**LOC100818990 (dihydropyrimidine dehydrogenase (NADP(+))), Glycine max [I1KJ84]**

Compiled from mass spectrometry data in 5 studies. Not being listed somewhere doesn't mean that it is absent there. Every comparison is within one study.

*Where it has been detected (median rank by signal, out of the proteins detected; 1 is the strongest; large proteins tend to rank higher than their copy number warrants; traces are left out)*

- root — no. 720 of 5500 (1 study)
- leaf — no. 870 of 4500 (2 studies, 820 to 930)
- miso (microbial community with Glycine max) — no. 440 of 1200 (1 study)
- alternative protein food — no. 1300 of 4300 (1 study)
- tofu — no. 840 of 1300 (1 study)